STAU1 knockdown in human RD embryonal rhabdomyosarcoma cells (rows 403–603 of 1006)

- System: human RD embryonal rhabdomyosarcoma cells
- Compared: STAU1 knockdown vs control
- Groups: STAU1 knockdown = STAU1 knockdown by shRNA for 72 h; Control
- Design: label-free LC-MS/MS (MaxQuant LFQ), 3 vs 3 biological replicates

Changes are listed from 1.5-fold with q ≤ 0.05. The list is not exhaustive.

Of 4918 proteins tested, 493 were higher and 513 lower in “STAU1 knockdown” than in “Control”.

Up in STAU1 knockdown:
symbol	factor	replicates_agreeing
CENPP	2×	3/3
EP300	2×	3/3
BRAT1	2×	3/3
CDK6	2×	3/3
GPNMB	2×	3/3
NAGLU	2×	3/3
PIN1	2×	3/3
SCRN3	2×	3/3
PPP1R7	2×	3/3
G6PD	2×	3/3
OLA1	2×	3/3
CDCA8	2×	3/3
PPP2R5C	2×	3/3
KIF22	2×	3/3
ITGA6	2×	3/3
DNMT3A	2×	3/3
AKR1B1	2×	3/3
GLIPR2	2×	3/3
C11orf68	2×	3/3
RHOT1	1.9×	3/3
CUL2	1.9×	3/3
EIF2B5	1.9×	3/3
RACGAP1	1.9×	3/3
UPF2	1.9×	3/3
SARM1	1.9×	3/3
SH3BGRL	1.9×	3/3
PTRHD1	1.9×	3/3
MAP7D1	1.9×	3/3
CEBPB	1.9×	2/2
DCTPP1	1.9×	3/3
CKB	1.9×	3/3
CREBBP	1.9×	3/3
UEVLD	1.9×	3/3
ZC3H8	1.9×	3/3
ATP2A1	1.9×	3/3
MAP2K2	1.9×	3/3
EIF4H	1.9×	3/3
TPX2	1.9×	3/3
PDK1	1.9×	3/3
GPX4	1.9×	3/3
AKT1	1.9×	3/3
GAA	1.9×	3/3
HLTF	1.9×	3/3
TSN	1.9×	3/3
TXNDC16	1.9×	3/3
DCUN1D5	1.9×	3/3
PTPA	1.9×	3/3
SERPINI1	1.9×	3/3
GALM	1.9×	3/3
ZCCHC3	1.9×	3/3
TSPYL5	1.9×	3/3
FAF1	1.9×	3/3
INPP4B	1.8×	3/3
POLD1	1.8×	3/3
PNKD	1.8×	3/3
MCM6	1.8×	3/3
NUDCD2	1.8×	3/3
ABHD11	1.8×	3/3
TFPI	1.8×	3/3
GDI2	1.8×	3/3
SVIL	1.8×	3/3
SLC5A6	1.8×	3/3
AGFG1	1.8×	3/3
UROD	1.8×	3/3
TUBB6	1.8×	3/3
OSBPL1A	1.8×	3/3
PTBP2	1.8×	3/3
MAP3K20	1.8×	3/3
PURB	1.8×	3/3
IFT25	1.8×	3/3
STIM1	1.8×	3/3
SNAP29	1.8×	3/3
TRIP10	1.8×	3/3
COMMD2	1.8×	3/3
MCM4	1.8×	3/3
GINS4	1.8×	3/3
BCAM	1.8×	3/3
MORC3	1.8×	3/3
ITGB1	1.8×	3/3
EIF4E2	1.8×	3/3
ZNF629	1.8×	3/3
GMPR2	1.8×	3/3
DHPS	1.8×	3/3
ZEB2	1.8×	3/3
INCENP	1.8×	3/3
RPE	1.8×	3/3
MIDEAS	1.8×	3/3
NCAPG2	1.8×	3/3
PRKRA	1.8×	3/3
FAHD2A/FAHD2B	1.8×	3/3
TNPO2	1.8×	3/3
CCDC25	1.8×	3/3
SPATS2L	1.8×	3/3
GLOD4	1.8×	3/3
DPYSL2	1.8×	3/3
DSCC1	1.8×	3/3
MT2A/MT1X/MT1G	1.8×	3/3
AKAP9	1.8×	3/3
BRK1	1.8×	3/3
NIF3L1	1.8×	3/3
ZC3H15	1.8×	3/3

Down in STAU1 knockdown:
gene	factor	replicates_agreeing
APP	2×	3/3
ROMO1	2×	3/3
NADK2	2×	3/3
PDZD8	2×	3/3
WNT5A/WNT5B	2×	3/3
GOLGA3	2×	3/3
ATP5MK	2×	3/3
MRPL27	2×	3/3
PNPLA4	2×	3/3
CHD2	2×	3/3
TMEM70	2×	3/3
SOD2	2×	3/3
CCDC158	2×	3/3
ZNF740	2×	3/3
SARAF	2×	3/3
AATF	2×	3/3
MACROH2A1	2×	3/3
APLP2	2×	3/3
CPOX	1.9×	3/3
NOLC1	1.9×	3/3
WDR6	1.9×	3/3
EIF6	1.9×	3/3
B2M	1.9×	3/3
SDHAF2	1.9×	3/3
ATXN2	1.9×	3/3
NDUFAF2	1.9×	3/3
EXTL2	1.9×	3/3
KIAA0319L	1.9×	3/3
GSTM1	1.9×	3/3
ODR4	1.9×	3/3
LYRM7	1.9×	3/3
ITPRID2	1.9×	3/3
LAMB1	1.9×	3/3
SPTLC2	1.9×	3/3
SACM1L	1.9×	3/3
LYRM2	1.9×	3/3
TCTN3	1.9×	3/3
SGCB	1.9×	3/3
TMEM38B	1.9×	3/3
GNAQ	1.9×	3/3
MGAT1	1.9×	3/3
MPC2	1.9×	3/3
GLG1	1.9×	3/3
SCAI	1.9×	3/3
MRPL2	1.9×	3/3
POMK	1.9×	3/3
ACADSB	1.9×	3/3
MAN2A1	1.9×	3/3
P4HA1	1.9×	3/3
COL14A1	1.9×	3/3
GFER	1.9×	3/3
UTRN	1.9×	3/3
MRPL11	1.9×	3/3
PDCD4	1.9×	3/3
KRR1	1.9×	3/3
ALDH18A1	1.9×	3/3
OPA3	1.8×	3/3
GLTP	1.8×	3/3
MAK16	1.8×	3/3
RDH13	1.8×	3/3
ZNF384	1.8×	3/3
STX16	1.8×	2/2
NDUFA9	1.8×	3/3
CD320	1.8×	3/3
KIDINS220	1.8×	3/3
GAS1	1.8×	3/3
GRPEL2	1.8×	3/3
PRKCI	1.8×	3/3
ERGIC3	1.8×	3/3
FNDC3A	1.8×	3/3
NCAM1	1.8×	3/3
NIP7	1.8×	3/3
MRPL23	1.8×	3/3
MRPL28	1.8×	3/3
MCU	1.8×	3/3
TARBP2	1.8×	2/2
LONP2	1.8×	3/3
MCUB	1.8×	3/3
SLC12A2	1.8×	3/3
SFXN3	1.8×	3/3
DHCR7	1.8×	3/3
RAB24	1.8×	2/2
GADD45GIP1	1.8×	3/3
NDUFAF4	1.8×	3/3
POLR3C	1.8×	3/3
ERLIN1	1.8×	3/3
FASTKD3	1.8×	3/3
CPT1A	1.8×	3/3
SQLE	1.8×	2/2
MCCC2	1.8×	3/3
DST	1.8×	3/3
DDX51	1.8×	3/3
S100A16	1.8×	3/3
EBF3/EBF4	1.8×	3/3
NDUFS8	1.8×	3/3
NOP16	1.8×	3/3
GPAT4	1.8×	3/3
ZNF281	1.8×	3/3
NFS1	1.8×	3/3
RIGI	1.8×	3/3